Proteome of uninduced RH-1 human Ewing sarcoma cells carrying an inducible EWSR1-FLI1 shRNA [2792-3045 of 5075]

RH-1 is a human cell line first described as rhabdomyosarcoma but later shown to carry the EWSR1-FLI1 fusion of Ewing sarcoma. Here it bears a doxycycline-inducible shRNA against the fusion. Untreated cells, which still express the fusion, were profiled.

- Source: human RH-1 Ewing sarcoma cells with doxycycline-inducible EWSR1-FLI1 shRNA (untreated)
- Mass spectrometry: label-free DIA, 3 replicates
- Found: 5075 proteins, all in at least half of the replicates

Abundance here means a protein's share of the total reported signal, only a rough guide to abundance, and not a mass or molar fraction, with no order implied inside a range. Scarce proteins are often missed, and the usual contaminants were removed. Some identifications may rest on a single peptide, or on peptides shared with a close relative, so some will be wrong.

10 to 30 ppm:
- AAR2 Protein AAR2 homolog
- AARSD1 Alanyl-tRNA editing protein Aarsd1
- ABCB7 Iron-sulfur clusters transporter ABCB7, mitochondrial
- ACTB Actin, cytoplasmic 1
- AGPAT1 1-acyl-sn-glycerol-3-phosphate acyltransferase alpha
- AK6 Adenylate kinase isoenzyme 6
- ALDH1L2 Mitochondrial 10-formyltetrahydrofolate dehydrogenase
- ALG3 Dol-P-Man:Man(5)GlcNAc(2)-PP-Dol alpha-1,3-mannosyltransferase
- ALG5 Dolichyl-phosphate beta-glucosyltransferase
- AP1G2 AP-1 complex subunit gamma-like 2
- ARAP1 Arf-GAP with Rho-GAP domain, ANK repeat and PH domain-containing protein 1
- ARFGAP3 ADP-ribosylation factor GTPase-activating protein 3
- ARFIP1 Arfaptin-1
- ARID1B AT-rich interactive domain-containing protein 1B
- ARL2 ADP-ribosylation factor-like protein 2
- ARL6IP1 ADP-ribosylation factor-like protein 6-interacting protein 1
- ARMC1 Armadillo repeat-containing protein 1
- ARMT1 Damage-control phosphatase ARMT1
- ATAD3B ATPase family AAA domain-containing protein 3B
- ATP2C1 Calcium-transporting ATPase type 2C member 1
- ATP6V0D1 V-type proton ATPase subunit d 1
- ATP6V1H V-type proton ATPase subunit H
- AUP1 Lipid droplet-regulating VLDL assembly factor AUP1
- BLM RecQ-like DNA helicase BLM
- BNIP1 Vesicle transport protein SEC20
- BPNT2 Golgi-resident adenosine 3',5'-bisphosphate 3'-phosphatase
- BROX BRO1 domain-containing protein BROX
- C11orf54 Ester hydrolase C11orf54
- C2orf49 Ashwin
- CALD1 Caldesmon
- CARMIL2 Capping protein, Arp2/3 and myosin-I linker protein 2
- CCDC28A Coiled-coil domain-containing protein 28A
- CCND1 G1/S-specific cyclin-D1
- CD163L1 Scavenger receptor cysteine-rich type 1 protein M160
- CD2AP CD2-associated protein
- CD63 CD63 antigen
- CDH11 Cadherin-11
- CDIPT CDP-diacylglycerol--inositol 3-phosphatidyltransferase
- CDK16 Cyclin-dependent kinase 16
- CEP170 Centrosomal protein of 170 kDa
- CEP290 Centrosomal protein of 290 kDa
- CERS2 Ceramide synthase 2
- CFDP1 Craniofacial development protein 1
- CFL2 Cofilin-2
- CHMP2A Charged multivesicular body protein 2a
- CISD2 CDGSH iron-sulfur domain-containing protein 2
- CLASP2 CLIP-associating protein 2
- CLCC1 Chloride channel CLIC-like protein 1
- CNOT11 CCR4-NOT transcription complex subunit 11
- CNOT9 CCR4-NOT transcription complex subunit 9
- COG4 Conserved oligomeric Golgi complex subunit 4
- COX7A2L Cytochrome c oxidase subunit 7A2-like, mitochondrial
- CRLF3 Cytokine receptor-like factor 3
- CRYZL1 Quinone oxidoreductase-like protein 1
- CTDSPL2 CTD small phosphatase-like protein 2
- DCK Deoxycytidine kinase
- DCUN1D1 DCN1-like protein 1
- DCUN1D5 DCN1-like protein 5
- DCXR L-xylulose reductase
- DDX49 Probable ATP-dependent RNA helicase DDX49
- DENND2A DENN domain-containing protein 2A
- DHX57 Putative ATP-dependent RNA helicase DHX57
- DIS3L2 DIS3-like exonuclease 2
- DNAJB6 DnaJ homolog subfamily B member 6
- DNAJC10 DnaJ homolog subfamily C member 10
- DTD1 D-aminoacyl-tRNA deacylase 1
- DUSP3 Dual specificity protein phosphatase 3
- EHD4 EH domain-containing protein 4
- EIF2D Eukaryotic translation initiation factor 2D
- ENG Endoglin
- ENO3 Beta-enolase
- ENSA Alpha-endosulfine
- EPB41L5 Band 4.1-like protein 5
- EPM2AIP1 EPM2A-interacting protein 1
- EPN3 Epsin-3
- ERO1A ERO1-like protein alpha
- ESF1 ESF1 homolog
- EYA3 Protein phosphatase EYA3
- FAM20B Glycosaminoglycan xylosylkinase
- FAM210B Protein FAM210B, mitochondrial
- FIS1 Mitochondrial fission 1 protein
- FTSJ1 tRNA (cytidine(32)/guanosine(34)-2'-O)-methyltransferase
- GADD45GIP1 Large ribosomal subunit protein mL64
- GATM Glycine amidinotransferase, mitochondrial
- GBP5 Guanylate-binding protein 5
- GDAP1 Ganglioside-induced differentiation-associated protein 1
- GLA Alpha-galactosidase A
- GLUL Glutamine synthetase
- GMPPA Mannose-1-phosphate guanylyltransferase regulatory subunit alpha
- GNPAT Dihydroxyacetone phosphate acyltransferase
- GNPNAT1 Glucosamine 6-phosphate N-acetyltransferase
- GPX4 Phospholipid hydroperoxide glutathione peroxidase GPX4
- GRB2 Growth factor receptor-bound protein 2
- GTF3C2 General transcription factor 3C polypeptide 2
- GTPBP10 GTP-binding protein 10
- GTPBP6 Putative GTP-binding protein 6
- HDAC6 Protein deacetylase HDAC6
- HEXA Beta-hexosaminidase subunit alpha
- HMCN1 Hemicentin-1
- IFITM3 Interferon-induced transmembrane protein 3
- IGBP1 Immunoglobulin-binding protein 1
- IGSF8 Immunoglobulin superfamily member 8
- IMP3 U3 small nucleolar ribonucleoprotein protein IMP3
- IMP4 U3 small nucleolar ribonucleoprotein protein IMP4
- IMPA1 Inositol monophosphatase 1
- INPP5D Phosphatidylinositol 3,4,5-trisphosphate 5-phosphatase 1
- INTS13 Integrator complex subunit 13
- IPO13 Importin-13
- IPO8 Importin-8
- IRF2BPL Probable E3 ubiquitin-protein ligase IRF2BPL
- IRF6 Interferon regulatory factor 6
- ITM2A Integral membrane protein 2A
- KDM2A Lysine-specific demethylase 2A
- KHDRBS3 KH domain-containing, RNA-binding, signal transduction-associated protein 3
- KIF15 Kinesin-like protein KIF15
- KIFBP KIF-binding protein
- L1CAM Neural cell adhesion molecule L1
- LAMP2 Lysosome-associated membrane glycoprotein 2
- LLGL1 Lethal(2) giant larvae protein homolog 1
- LMCD1 LIM and cysteine-rich domains protein 1
- LYRM7 Complex III assembly factor LYRM7
- MAD1L1 Mitotic spindle assembly checkpoint protein MAD1
- MADD MAP kinase-activating death domain protein
- MAN1A2 Mannosyl-oligosaccharide 1,2-alpha-mannosidase IB
- MAP2K4 Dual specificity mitogen-activated protein kinase kinase 4
- MCAM Cell surface glycoprotein MUC18
- MON2 Protein MON2 homolog
- MRPL12 Large ribosomal subunit protein bL12m
- MRPL41 Large ribosomal subunit protein mL41
- MRPL47 Large ribosomal subunit protein uL29m
- MRPS10 Small ribosomal subunit protein uS10m
- MRPS11 Small ribosomal subunit protein uS11m
- MT-ATP8 ATP synthase F(0) complex subunit 8
- MTPN Myotrophin
- MYL1 Myosin light chain 1/3, skeletal muscle isoform
- MYO6 Unconventional myosin-VI
- NAA30 N-alpha-acetyltransferase 30
- NAIP Baculoviral IAP repeat-containing protein 1
- NAV1 Neuron navigator 1
- NBAS NBAS subunit of NRZ tethering complex
- NDUFA7 NADH dehydrogenase [ubiquinone] 1 alpha subcomplex subunit 7
- NDUFAF7 Protein arginine methyltransferase NDUFAF7, mitochondrial
- NEDD1 Protein NEDD1
- NGFR Tumor necrosis factor receptor superfamily member 16
- NUDT2 Bis(5'-nucleosyl)-tetraphosphatase [asymmetrical]
- NXN Nucleoredoxin
- ODR4 Protein odr-4 homolog
- OGFOD1 Prolyl 3-hydroxylase OGFOD1
- ORC4 Origin recognition complex subunit 4
- P3H1 Prolyl 3-hydroxylase 1
- PAXBP1 PAX3- and PAX7-binding protein 1
- PCID2 PCI domain-containing protein 2
- PCIF1 mRNA (2'-O-methyladenosine-N(6)-)-methyltransferase
- PCNP PEST proteolytic signal-containing nuclear protein
- PDIA5 Protein disulfide-isomerase A5
- PDPR Pyruvate dehydrogenase phosphatase regulatory subunit, mitochondrial
- PECAM1 Platelet endothelial cell adhesion molecule
- PEG10 Retrotransposon-derived protein PEG10
- PEX5 Peroxisomal targeting signal 1 receptor
- PFDN5 Prefoldin subunit 5
- PHC2 Polyhomeotic-like protein 2
- PHF6 PHD finger protein 6
- PHF8 Histone lysine demethylase PHF8
- PIGU GPI-anchor transamidase component PIGU
- PML Protein PML
- POLRMT DNA-directed RNA polymerase, mitochondrial
- POU3F2 POU domain, class 3, transcription factor 2
- PPIP5K2 Inositol hexakisphosphate and diphosphoinositol-pentakisphosphate kinase 2
- PPP2CA Serine/threonine-protein phosphatase 2A catalytic subunit alpha isoform
- PPP3CA Protein phosphatase 3 catalytic subunit alpha
- PPP3R1 Calcineurin subunit B type 1
- PRRC2B Protein PRRC2B
- PSME4 Proteasome activator complex subunit 4
- PSMG1 Proteasome assembly chaperone 1
- PSMG2 Proteasome assembly chaperone 2
- PSMG3 Proteasome assembly chaperone 3
- PTDSS1 Phosphatidylserine synthase 1
- PTPRF Receptor-type tyrosine-protein phosphatase F
- PYCR1 Pyrroline-5-carboxylate reductase 1, mitochondrial
- QTRT2 Queuine tRNA-ribosyltransferase accessory subunit 2
- RAB11B Ras-related protein Rab-11B
- RAB13 Ras-related protein Rab-13
- RAB3D Ras-related protein Rab-3D
- RALB Ras-related protein Ral-B
- RALBP1 RalA-binding protein 1
- RANBP9 Ran-binding protein 9
- RAP2B Ras-related protein Rap-2b
- RAPGEF6 Rap guanine nucleotide exchange factor 6
- RBM12B RNA-binding protein 12B
- RHOG Rho-related GTP-binding protein RhoG
- RING1 E3 ubiquitin-protein ligase RING1
- RMDN3 Regulator of microtubule dynamics protein 3
- RPL36A Large ribosomal subunit protein eL42
- RPP38 Ribonuclease P protein subunit p38
- RPRD1A Regulation of nuclear pre-mRNA domain-containing protein 1A
- RSF1 Remodeling and spacing factor 1
- RSRC2 Arginine/serine-rich coiled-coil protein 2
- SAMD1 Sterile alpha motif domain-containing protein 1
- SCO1 Protein SCO1 homolog, mitochondrial
- SCP2 Sterol carrier protein 2
- SCPEP1 Retinoid-inducible serine carboxypeptidase
- SIPA1 Signal-induced proliferation-associated protein 1
- SLC1A4 Neutral amino acid transporter A
- SLC4A1AP Kanadaptin
- SLC7A5 Large neutral amino acids transporter small subunit 1
- SLFN5 Schlafen family member 5
- SMARCD2 SWI/SNF-related matrix-associated actin-dependent regulator of chromatin subfamily D member 2
- SMN1 Survival motor neuron protein
- SNRPB Small nuclear ribonucleoprotein-associated proteins B and B'
- SPCS1 Signal peptidase complex subunit 1
- SPEN Msx2-interacting protein
- SPG21 Maspardin
- STAG1 Cohesin subunit SA-1
- STRIP1 Striatin-interacting protein 1
- STRN4 Striatin-4
- STUB1 E3 ubiquitin-protein ligase CHIP
- STX6 Syntaxin-6
- SUFU Suppressor of fused homolog
- SURF6 Surfeit locus protein 6
- TAF6 Transcription initiation factor TFIID subunit 6
- TBC1D10B TBC1 domain family member 10B
- TBC1D5 TBC1 domain family member 5
- TELO2 Telomere length regulation protein TEL2 homolog
- THOC5 THO complex subunit 5
- THUMPD1 THUMP domain-containing protein 1
- TIMELESS Protein timeless homolog
- TMED7 Transmembrane emp24 domain-containing protein 7
- TMEM70 Transmembrane protein 70, mitochondrial
- TOM1 Target of Myb1 membrane trafficking protein
- TP53BP2 Apoptosis-stimulating of p53 protein 2
- TP53RK EKC/KEOPS complex subunit TP53RK
- TPM1 Tropomyosin alpha-1 chain
- TRIR Telomerase RNA component interacting RNase
- TXNDC12 Thioredoxin domain-containing protein 12
- TXNDC17 Thioredoxin domain-containing protein 17
- UBA5 Ubiquitin-like modifier-activating enzyme 5
- UBE2R2 Ubiquitin-conjugating enzyme E2 R2
- UBL4A Ubiquitin-like protein 4A
- UBL5 Ubiquitin-like protein 5
- UFC1 Ubiquitin-fold modifier-conjugating enzyme 1
- UFSP2 Ufm1-specific protease 2
- UNG Uracil-DNA glycosylase
- UPF3B Regulator of nonsense transcripts 3B
- VPS16 Vacuolar protein sorting-associated protein 16 homolog
- VWA5A von Willebrand factor A domain-containing protein 5A
- WDR11 WD repeat-containing protein 11
- WDR46 WD repeat-containing protein 46
- WIPF2 WAS/WASL-interacting protein family member 2
- XRCC4 DNA repair protein XRCC4
- YIF1B Protein YIF1B
- ZBTB11 Zinc finger and BTB domain-containing protein 11
- ZFP91 E3 ubiquitin-protein ligase ZFP91
- ZMYM4 Zinc finger MYM-type protein 4
- ZNF598 E3 ubiquitin-protein ligase ZNF598